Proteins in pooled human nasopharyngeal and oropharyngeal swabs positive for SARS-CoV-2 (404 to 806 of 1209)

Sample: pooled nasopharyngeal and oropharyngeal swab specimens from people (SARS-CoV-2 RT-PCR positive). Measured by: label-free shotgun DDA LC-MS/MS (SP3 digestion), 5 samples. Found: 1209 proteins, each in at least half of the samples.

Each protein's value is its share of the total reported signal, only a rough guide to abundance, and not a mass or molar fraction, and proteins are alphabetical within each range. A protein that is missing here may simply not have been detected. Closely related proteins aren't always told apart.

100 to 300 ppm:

| Symbol | Name |
| --- | --- |
| ACAT2 | Acetyl-CoA acetyltransferase, cytosolic |
| ACLY | ATP-citrate synthase |
| AGL | Glycogen debranching enzyme |
| AHCYL1 | S-adenosylhomocysteine hydrolase-like protein 1 |
| AHNAK | Neuroblast differentiation-associated protein AHNAK |
| AHSG | Alpha-2-HS-glycoprotein |
| AKR1D1 | Aldo-keto reductase family 1 member D1 |
| ALCAM | CD166 antigen |
| ALDH3B1 | Aldehyde dehydrogenase family 3 member B1 |
| ALDH7A1 | Alpha-aminoadipic semialdehyde dehydrogenase |
| ANP32A | Acidic leucine-rich nuclear phosphoprotein 32 family member A |
| APEH | Acylamino-acid-releasing enzyme |
| APRT | Adenine phosphoribosyltransferase |
| ARCN1 | Coatomer subunit delta |
| ARF4 | ADP-ribosylation factor 4 |
| ARHGAP1 | Rho GTPase-activating protein 1 |
| ARHGAP18 | Rho GTPase-activating protein 18 |
| ARPC3 | Actin-related protein 2/3 complex subunit 3 |
| ASS1 | Argininosuccinate synthase |
| CA1 | Carbonic anhydrase 1 |
| CAGE1 | Cancer-associated gene 1 protein |
| CAPZA2 | F-actin-capping protein subunit alpha-2 |
| CAST | Calpastatin |
| CD9 | CD9 antigen |
| COPB1 | Coatomer subunit beta |
| COPG1 | Coatomer subunit gamma-1 |
| CORO1B | Coronin-1B |
| COTL1 | Coactosin-like protein |
| CPPED1 | Serine/threonine-protein phosphatase CPPED1 |
| CS | Citrate synthase, mitochondrial |
| CST1 | Cystatin-SN |
| CTNNA1 | Catenin alpha-1 |
| CTSC | Dipeptidyl peptidase 1 |
| CTSG | Cathepsin G |
| DBNL | Drebrin-like protein |
| DCTN2 | Dynactin subunit 2 |
| DDX17 | Probable ATP-dependent RNA helicase DDX17 |
| DECR1 | 2,4-dienoyl-CoA reductase [(3E)-enoyl-CoA-producing], mitochondrial |
| DNAJB13 | DnaJ homolog subfamily B member 13 |
| DNPEP | Aspartyl aminopeptidase |
| DSTN | Destrin |
| DYNLL1 | Dynein light chain 1, cytoplasmic |
| EEF1B2 | Elongation factor 1-beta |
| EFHD2 | EF-hand domain-containing protein D2 |
| EIF2S3/EIF2S3B | Eukaryotic translation initiation factor 2 subunit 3 |
| EIF3B | Eukaryotic translation initiation factor 3 subunit B |
| EIF3C/EIF3CL | Eukaryotic translation initiation factor 3 subunit C |
| EIF3I | Eukaryotic translation initiation factor 3 subunit I |
| EIF3L | Eukaryotic translation initiation factor 3 subunit L |
| EIF4A2 | Eukaryotic initiation factor 4A-II |
| EIF6 | Eukaryotic translation initiation factor 6 |
| FDPS | Farnesyl pyrophosphate synthase |
| FH | Fumarate hydratase, mitochondrial |
| FLNB | Filamin-B |
| GALE | UDP-glucose 4-epimerase |
| GFPT1 | Glutamine--fructose-6-phosphate aminotransferase [isomerizing] 1 |
| GFUS | GDP-L-fucose synthase |
| GLUL | Glutamine synthetase |
| GMDS | GDP-mannose 4,6 dehydratase |
| GNAI2 | Guanine nucleotide-binding protein G(i) subunit alpha-2 |
| GNB2 | Guanine nucleotide-binding protein G(I)/G(S)/G(T) subunit beta-2 |
| GRHPR | Glyoxylate reductase/hydroxypyruvate reductase |
| GSTK1 | Glutathione S-transferase kappa 1 |
| HEBP2 | Heme-binding protein 2 |
| HLA-A | HLA class I histocompatibility antigen, A alpha chain |
| HMGB2 | High mobility group protein B2 |
| HNRNPM | Heterogeneous nuclear ribonucleoprotein M |
| HNRNPR | Heterogeneous nuclear ribonucleoprotein R |
| HSPA2 | Heat shock-related 70 kDa protein 2 |
| IDO1 | Indoleamine 2,3-dioxygenase 1 |
| IGHV3-15 | Immunoglobulin heavy variable 3-15 |
| IGKV4-1 | Immunoglobulin kappa variable 4-1 |
| IGLV1-47/IGLV1-44 | Immunoglobulin lambda variable 1-47 |
| ITIH2 | Inter-alpha-trypsin inhibitor heavy chain H2 |
| KCTD12 | BTB/POZ domain-containing protein KCTD12 |
| KHDRBS1 | KH domain-containing, RNA-binding, signal transduction-associated protein 1 |
| KRT1 | Keratin, type II cytoskeletal 1 |
| KRT7 | Keratin, type II cytoskeletal 7 |
| KTN1 | Kinectin |
| LHPP | Phospholysine phosphohistidine inorganic pyrophosphate phosphatase |
| LMNA | Prelamin-A/C |
| LPO | Lactoperoxidase |
| LZTFL1 | Leucine zipper transcription factor-like protein 1 |
| MAPK1 | Mitogen-activated protein kinase 1 |
| MAT2A | S-adenosylmethionine synthase isoform type-2 |
| ME1 | NADP-dependent malic enzyme |
| NACA | Nascent polypeptide-associated complex subunit alpha, muscle-specific form |
| NIBAN1 | Protein Niban 1 |
| NONO | Non-POU domain-containing octamer-binding protein |
| NT5C3A | Cytosolic 5'-nucleotidase 3A |
| PA2G4 | Proliferation-associated protein 2G4 |
| PAFAH1B1 | Platelet-activating factor acetylhydrolase IB subunit beta |
| PAPSS1 | Bifunctional 3'-phosphoadenosine 5'-phosphosulfate synthase 1 |
| PCMT1 | Protein-L-isoaspartate(D-aspartate) O-methyltransferase |
| PFKL | ATP-dependent 6-phosphofructokinase, liver type |
| PHGDH | D-3-phosphoglycerate dehydrogenase |
| PLG | Plasminogen |
| PLS3 | Plastin-3 |
| PNP | Purine nucleoside phosphorylase |
| PPL | Periplakin |
| PPP2CA/PPP2CB | Serine/threonine-protein phosphatase 2A catalytic subunit alpha isoform |
| PPP2R2A | Serine/threonine-protein phosphatase 2A 55 kDa regulatory subunit B alpha isoform |
| PREP | Prolyl endopeptidase |
| PRKAR2A | cAMP-dependent protein kinase type II-alpha regulatory subunit |
| PRKCSH | Glucosidase 2 subunit beta |
| PRKDC | DNA-dependent protein kinase catalytic subunit |
| PRMT1 | Protein arginine N-methyltransferase 1 |
| PSMB10 | Proteasome subunit beta type-10 |
| PSMC1 | 26S proteasome regulatory subunit 4 |
| PSMC3 | 26S proteasome regulatory subunit 6A |
| PSMC5 | 26S proteasome regulatory subunit 8 |
| PSMC6 | 26S proteasome regulatory subunit 10B |
| PSMD1 | 26S proteasome non-ATPase regulatory subunit 1 |
| PSMD11 | 26S proteasome non-ATPase regulatory subunit 11 |
| PSMD12 | 26S proteasome non-ATPase regulatory subunit 12 |
| PSMD13 | 26S proteasome non-ATPase regulatory subunit 13 |
| PSMD7 | 26S proteasome non-ATPase regulatory subunit 7 |
| PTPA | Serine/threonine-protein phosphatase 2A activator |
| PURA | Transcriptional activator protein Pur-alpha |
| PYGB | Glycogen phosphorylase, brain form |
| QSOX1 | Sulfhydryl oxidase 1 |
| RAB2A | Ras-related protein Rab-2A |
| RAB5A | Ras-related protein Rab-5A |
| RAC1 | Ras-related C3 botulinum toxin substrate 1 |
| RAP1B/RAP1BL/RAP1A | Ras-related protein Rap-1b |
| RBM8A | RNA-binding protein 8A |
| RHOA/RHOC | Transforming protein RhoA |
| RO60 | RNA-binding protein RO60 |
| RPL10A | Large ribosomal subunit protein uL1 |
| RPL12 | Large ribosomal subunit protein uL11 |
| RPL15 | Large ribosomal subunit protein eL15 |
| RPL18 | Large ribosomal subunit protein eL18 |
| RPL22 | Large ribosomal subunit protein eL22 |
| RPL27 | Large ribosomal subunit protein eL27 |
| RPL4 | Large ribosomal subunit protein uL4 |
| RPL7A | Large ribosomal subunit protein eL8 |
| RPS16 | Small ribosomal subunit protein uS9 |
| RPS18 | Small ribosomal subunit protein uS13 |
| RPS2 | Small ribosomal subunit protein uS5 |
| RPS4X | Small ribosomal subunit protein eS4, X isoform |
| RPS8 | Small ribosomal subunit protein eS8 |
| RPS9 | Small ribosomal subunit protein uS4 |
| RTCB | RNA-splicing ligase RtcB homolog |
| SEC14L2 | SEC14-like protein 2 |
| SEPTIN2 | Septin-2 |
| SEPTIN7 | Septin-7 |
| SERPINB13 | Serpin B13 |
| SERPINB2 | Plasminogen activator inhibitor 2 |
| SF3B3 | Splicing factor 3B subunit 3 |
| SND1 | Staphylococcal nuclease domain-containing protein 1 |
| SNRPD3 | Small nuclear ribonucleoprotein Sm D3 |
| SNX2 | Sorting nexin-2 |
| STARD10 | START domain-containing protein 10 |
| TAGLN2 | Transgelin-2 |
| TRIM25 | E3 ubiquitin/ISG15 ligase TRIM25 |
| TTR | Transthyretin |
| TWF1 | Twinfilin-1 |
| TXNL1 | Thioredoxin-like protein 1 |
| UBE2N/UBE2NL | Ubiquitin-conjugating enzyme E2 N |
| USO1 | General vesicular transport factor p115 |
| VARS1 | Valine--tRNA ligase |
| VPS26A | Vacuolar protein sorting-associated protein 26A |

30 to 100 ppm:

| Symbol | Description |
| --- | --- |
| A1BG | Alpha-1B-glycoprotein |
| ACADM | Medium-chain specific acyl-CoA dehydrogenase, mitochondrial |
| ACP1 | Low molecular weight phosphotyrosine protein phosphatase |
| AGR3 | Anterior gradient protein 3 |
| AHSA1 | Activator of 90 kDa heat shock protein ATPase homolog 1 |
| ALAD | Delta-aminolevulinic acid dehydratase |
| ALDH1L1 | Cytosolic 10-formyltetrahydrofolate dehydrogenase |
| ALDH2 | Aldehyde dehydrogenase, mitochondrial |
| ALDOC | Fructose-bisphosphate aldolase C |
| ANP32E | Acidic leucine-rich nuclear phosphoprotein 32 family member E |
| ANXA4 | Annexin A4 |
| ANXA6 | Annexin A6 |
| ANXA7 | Annexin A7 |
| AP1B1 | AP-1 complex subunit beta-1 |
| API5 | Apoptosis inhibitor 5 |
| ARL3 | ADP-ribosylation factor-like protein 3 |
| ARPC1A | Actin-related protein 2/3 complex subunit 1A |
| ARPC5 | Actin-related protein 2/3 complex subunit 5 |
| ASAH1 | Acid ceramidase |
| ASL | Argininosuccinate lyase |
| ATP6V1B2 | V-type proton ATPase subunit B, brain isoform |
| BDH2 | Dehydrogenase/reductase SDR family member 6 |
| BUB3 | Mitotic checkpoint protein BUB3 |
| CALML3 | Calmodulin-like protein 3 |
| CAPSL | Calcyphosin-like protein |
| CBX3 | Chromobox protein homolog 3 |
| CCAR2 | Cell cycle and apoptosis regulator protein 2 |
| CDC42 | Cell division control protein 42 homolog |
| CEP192 | Centrosomal protein of 192 kDa |
| CES2 | Cocaine esterase |
| CKMT1A | Creatine kinase U-type, mitochondrial |
| CMPK2 | UMP-CMP kinase 2, mitochondrial |
| COPE | Coatomer subunit epsilon |
| COPS4 | COP9 signalosome complex subunit 4 |
| CPNE3 | Copine-3 |
| CRYL1 | Lambda-crystallin homolog |
| CRYZ | Quinone oxidoreductase |
| CSNK2A1/CSNK2A3 | Casein kinase II subunit alpha |
| CTNNB1 | Catenin beta-1 |
| CTSZ | Cathepsin Z |
| CYB5A | Cytochrome b5 |
| CYFIP1/CYFIP2 | Cytoplasmic FMR1-interacting protein 1 |
| DCPS | m7GpppX diphosphatase |
| DDX1 | ATP-dependent RNA helicase DDX1 |
| DDX3X/DDX3Y | ATP-dependent RNA helicase DDX3X |
| DNAJA1 | DnaJ homolog subfamily A member 1 |
| DYNC1I2 | Cytoplasmic dynein 1 intermediate chain 2 |
| ECHS1 | Enoyl-CoA hydratase, mitochondrial |
| EIF2S1 | Eukaryotic translation initiation factor 2 subunit 1 |
| EIF3F | Eukaryotic translation initiation factor 3 subunit F |
| EIF4A3 | Eukaryotic initiation factor 4A-III |
| ELAVL1 | ELAV-like protein 1 |
| EML4 | Echinoderm microtubule-associated protein-like 4 |
| ENO2 | Gamma-enolase |
| EPRS1 | Bifunctional glutamate/proline--tRNA ligase |
| ERAP1 | Endoplasmic reticulum aminopeptidase 1 |
| ERP29 | Endoplasmic reticulum resident protein 29 |
| ETF1 | Eukaryotic peptide chain release factor subunit 1 |
| FKBP4 | Peptidyl-prolyl cis-trans isomerase FKBP4 |
| FLNA | Filamin-A |
| FN1 | Fibronectin |
| FTO | Alpha-ketoglutarate-dependent dioxygenase FTO |
| FUCA1 | Tissue alpha-L-fucosidase |
| GART | Trifunctional purine biosynthetic protein adenosine-3 |
| GBE1 | 1,4-alpha-glucan-branching enzyme |
| GBP6 | Guanylate-binding protein 6 |
| GCLM | Glutamate--cysteine ligase regulatory subunit |
| GLO1 | Lactoylglutathione lyase |
| GMPPB | Mannose-1-phosphate guanylyltransferase catalytic subunit beta |
| GMPR2 | GMP reductase 2 |
| GNPDA1 | Glucosamine-6-phosphate deaminase 1 |
| GPX1 | Glutathione peroxidase 1 |
| GPX4 | Phospholipid hydroperoxide glutathione peroxidase GPX4 |
| GRB2 | Growth factor receptor-bound protein 2 |
| GSPT1 | Eukaryotic peptide chain release factor GTP-binding subunit ERF3A |
| GSTT1 | Glutathione S-transferase theta-1 |
| HADHA | Trifunctional enzyme subunit alpha, mitochondrial |
| HARS1 | Histidine--tRNA ligase, cytoplasmic |
| HINT1 | Adenosine 5'-monophosphoramidase HINT1 |
| HLA-B | HLA class I histocompatibility antigen, B alpha chain |
| HNRNPA0 | Heterogeneous nuclear ribonucleoprotein A0 |
| HNRNPDL | Heterogeneous nuclear ribonucleoprotein D-like |
| HNRNPUL2 | Heterogeneous nuclear ribonucleoprotein U-like protein 2 |
| HPRT1 | Hypoxanthine-guanine phosphoribosyltransferase |
| HRG | Histidine-rich glycoprotein |
| HSPA9 | Stress-70 protein, mitochondrial |
| IARS1 | Isoleucine--tRNA ligase, cytoplasmic |
| IDE | Insulin-degrading enzyme |
| IDH2 | Isocitrate dehydrogenase [NADP], mitochondrial |
| IFI16 | Gamma-interferon-inducible protein 16 |
| IGHV4-34/IGHV4-59/IGHV4-38-2/… | Immunoglobulin heavy variable 4-34 |
| IGKV2-24/IGKV2D-24 | Immunoglobulin kappa variable 2-24 |
| IGLV3-9 | Immunoglobulin lambda variable 3-9 |
| ISG20 | Interferon-stimulated gene 20 kDa protein |
| ITIH1 | Inter-alpha-trypsin inhibitor heavy chain H1 |
| ITIH4 | Inter-alpha-trypsin inhibitor heavy chain H4 |
| JUP | Junction plakoglobin |
| KIF21A | Kinesin-like protein KIF21A |
| KIF5B | Kinesin-1 heavy chain |
| KNG1 | Kininogen-1 |
| KRT10 | Keratin, type I cytoskeletal 10 |
| KRT78 | Keratin, type II cytoskeletal 78 |
| LCN15 | Lipocalin-15 |
| LRBA | Lipopolysaccharide-responsive and beige-like anchor protein |
| LXN | Latexin |
| MAGOH/MAGOHB | Protein mago nashi homolog |
| MAPRE1 | Microtubule-associated protein RP/EB family member 1 |
| MATR3 | Matrin-3 |
| MNDA | Myeloid cell nuclear differentiation antigen |
| MPST | 3-mercaptopyruvate sulfurtransferase |
| MYDGF | Myeloid-derived growth factor |
| MYG1 | MYG1 exonuclease |
| MYO6 | Unconventional myosin-VI |
| NAE1 | NEDD8-activating enzyme E1 regulatory subunit |
| NAPA | Alpha-soluble NSF attachment protein |
| NAPRT | Nicotinate phosphoribosyltransferase |
| NCCRP1 | F-box only protein 50 |
| NDRG2 | Protein NDRG2 |
| NHERF1 | Na(+)/H(+) exchange regulatory cofactor NHE-RF1 |
| NIBAN2 | Protein Niban 2 |
| NIF3L1 | NIF3-like protein 1 |
| NIT2 | Omega-amidase NIT2 |
| NME1 | Nucleoside diphosphate kinase A |
| NSF | Vesicle-fusing ATPase |
| NSFL1C | NSFL1 cofactor p47 |
| NT5C | 5'(3')-deoxyribonucleotidase, cytosolic type |
| NUDT5 | ADP-sugar pyrophosphatase |
| NUTF2 | Nuclear transport factor 2 |
| OAS3 | 2'-5'-oligoadenylate synthase 3 |
| OLA1 | Obg-like ATPase 1 |
| ORM1 | Alpha-1-acid glycoprotein 1 |
| PGM2L1 | Glucose 1,6-bisphosphate synthase |
| PGM3 | Phosphoacetylglucosamine mutase |
| PHYHD1 | Phytanoyl-CoA dioxygenase domain-containing protein 1 |
| PIR | Pirin |
| PITPNA | Phosphatidylinositol transfer protein alpha isoform |
| PLEC | Plectin |
| PLS1 | Plastin-1 |
| POR | NADPH--cytochrome P450 reductase |
| PPP1R7 | Protein phosphatase 1 regulatory subunit 7 |
| PRDX3 | Thioredoxin-dependent peroxide reductase, mitochondrial |
| PRKACA/PRKACB | cAMP-dependent protein kinase catalytic subunit alpha |
| PRMT5 | Protein arginine N-methyltransferase 5 |
| PRPS1 | Ribose-phosphate pyrophosphokinase 1 |
| PSMB5 | Proteasome subunit beta type-5 |
| PSMB6 | Proteasome subunit beta type-6 |
| PSMB9 | Proteasome subunit beta type-9 |
| PSMC2 | 26S proteasome regulatory subunit 7 |
| PSMC4 | 26S proteasome regulatory subunit 6B |
| PSMD14 | 26S proteasome non-ATPase regulatory subunit 14 |
| PSMD5 | 26S proteasome non-ATPase regulatory subunit 5 |
| PTER | N-acetyltaurine hydrolase |
| PTGES3 | Prostaglandin E synthase 3 |
| PTMA | Prothymosin alpha |
| QARS1 | Glutamine--tRNA ligase |
| QNG1 | Queuosine 5'-phosphate N-glycosylase/hydrolase |
| RAB10 | Ras-related protein Rab-10 |
| RAB14 | Ras-related protein Rab-14 |
| RALY | RNA-binding protein Raly |
| RARS1 | Arginine--tRNA ligase, cytoplasmic |
| RBBP9 | Serine hydrolase RBBP9 |
| RBM3 | RNA-binding protein 3 |
| RCN1 | Reticulocalbin-1 |
| RIGI | Antiviral innate immune response receptor RIG-I |
| RPA1 | Replication protein A 70 kDa DNA-binding subunit |
| RPL10 | Large ribosomal subunit protein uL16 |
| RPL11 | Large ribosomal subunit protein uL5 |
| RPL13 | Large ribosomal subunit protein eL13 |
| RPL13A | Large ribosomal subunit protein uL13 |
| RPL14 | Large ribosomal subunit protein eL14 |
| RPL18A | Large ribosomal subunit protein eL20 |
| RPL19 | Large ribosomal subunit protein eL19 |
| RPL24 | Large ribosomal subunit protein eL24 |
| RPL27A | Large ribosomal subunit protein uL15 |
| RPL3 | Large ribosomal subunit protein uL3 |
| RPL30 | Large ribosomal subunit protein eL30 |
| RPL31 | Large ribosomal subunit protein eL31 |
| RPL35A | Large ribosomal subunit protein eL33 |
| RPL8 | Large ribosomal subunit protein uL2 |
| RPL9 | Large ribosomal subunit protein uL6 |
| RPLP2 | Large ribosomal subunit protein P2 |
| RPS11 | Small ribosomal subunit protein uS17 |
| RPS12 | Small ribosomal subunit protein eS12 |
| RPS13 | Small ribosomal subunit protein uS15 |
| RPS15 | Small ribosomal subunit protein uS19 |
| RPS20 | Small ribosomal subunit protein uS10 |
| RPS21 | Small ribosomal subunit protein eS21 |
| RPS24 | Small ribosomal subunit protein eS24 |
| RPS27 | Small ribosomal subunit protein eS27 |
| RPS3A | Small ribosomal subunit protein eS1 |
| RPS6 | Small ribosomal subunit protein eS6 |
| RPS7 | Small ribosomal subunit protein eS7 |
| RSPH4A | Radial spoke head protein 4 homolog A |
| RTRAF | RNA transcription, translation and transport factor protein |
| S100A2 | Protein S100-A2 |
| SARS1 | Serine--tRNA ligase, cytoplasmic |
| SCPEP1 | Retinoid-inducible serine carboxypeptidase |
| SEC14L3 | SEC14-like protein 3 |
| SEC31A | Protein transport protein Sec31A |
| SERPINB10 | Serpin B10 |
| SERPINC1 | Antithrombin-III |
| SERPINF1 | Pigment epithelium-derived factor |
| SERPING1 | Plasma protease C1 inhibitor |
| SKP1 | S-phase kinase-associated protein 1 |
| SMC1A | Structural maintenance of chromosomes protein 1A |
| SNRPD1 | Small nuclear ribonucleoprotein Sm D1 |
| SNX6 | Sorting nexin-6 |
| SRI | Sorcin |
| SRSF2 | Serine/arginine-rich splicing factor 2 |
| SRSF3 | Serine/arginine-rich splicing factor 3 |
| SSBP1 | Single-stranded DNA-binding protein, mitochondrial |
| SULT1A1/SULT1A2 | Sulfotransferase 1A1 |
| TARDBP | TAR DNA-binding protein 43 |
| TARS1 | Threonine--tRNA ligase 1, cytoplasmic |
| TBCA | Tubulin-specific chaperone A |
| TFG | Protein TFG |
| TKFC | Triokinase/FMN cyclase |
| TPM4 | Tropomyosin alpha-4 chain |
| TPP1 | Tripeptidyl-peptidase 1 |
| TPP2 | Tripeptidyl-peptidase 2 |
| TRIM28 | Transcription intermediary factor 1-beta |
| TST | Thiosulfate sulfurtransferase |
| TTN | Titin |
| TUBB2A/TUBB2B | Tubulin beta-2A chain |
| TUFM | Elongation factor Tu, mitochondrial |
| TWF2 | Twinfilin-2 |
| TXNDC17 | Thioredoxin domain-containing protein 17 |
| TXNDC5 | Thioredoxin domain-containing protein 5 |
| UAP1 | UDP-N-acetylhexosamine pyrophosphorylase |
| UBE2L3 | Ubiquitin-conjugating enzyme E2 L3 |
| UBE2L6 | Ubiquitin/ISG15-conjugating enzyme E2 L6 |
| UBE2V1/UBE2V2 | Ubiquitin-conjugating enzyme E2 variant 1 |
| UCHL3 | Ubiquitin carboxyl-terminal hydrolase isozyme L3 |
| UFC1 | Ubiquitin-fold modifier-conjugating enzyme 1 |
| USP14 | Ubiquitin carboxyl-terminal hydrolase 14 |
| VAT1 | Synaptic vesicle membrane protein VAT-1 homolog |
| VPS29 | Vacuolar protein sorting-associated protein 29 |
| VPS35 | Vacuolar protein sorting-associated protein 35 |
| VTN | Vitronectin |
| XPO1 | Exportin-1 |
| YARS1 | Tyrosine--tRNA ligase, cytoplasmic |